# Wdr4 (WD repeat domain 4), Rattus norvegicus

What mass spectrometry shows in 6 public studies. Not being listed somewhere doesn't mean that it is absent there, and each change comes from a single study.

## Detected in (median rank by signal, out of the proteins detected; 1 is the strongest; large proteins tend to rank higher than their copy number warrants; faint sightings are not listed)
  heart primordium | rank 1900 of 7200 (1 study)
  NR8383 cells | rank 2000 of 6000 (1 study)
  INS-1E cells | rank 2800 of 10000 (1 study)
  PC12 cells | rank 2000 of 3900 (1 study)
  cultured neuronal cells | rank 2500 of 6300 (1 study)
  primitive heart tube | rank 2700 of 7100 (1 study)

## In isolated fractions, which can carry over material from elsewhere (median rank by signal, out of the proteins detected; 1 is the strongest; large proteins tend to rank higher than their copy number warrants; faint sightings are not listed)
  INS-1E cells, cytoplasm | rank 1300 of 6800 (1 study)

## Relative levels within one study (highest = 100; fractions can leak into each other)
  microvascular fragment spheroids 100, angiotumoroids 68, tumor cell spheroids 50
  fractions of INS-1E cells: cytoplasm 100, whole 29, nucleus 3, membranes 2

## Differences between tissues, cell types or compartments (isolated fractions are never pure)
  Rattus norvegicus INS-1E cells; cytoplasm vs total lysate: 2.4-fold higher (n=3)
  Rattus norvegicus INS-1E cells; membrane fraction vs total lysate: 12-fold lower (n=3)
  Rattus norvegicus INS-1E cells; nucleus vs total lysate: 12-fold lower (n=3)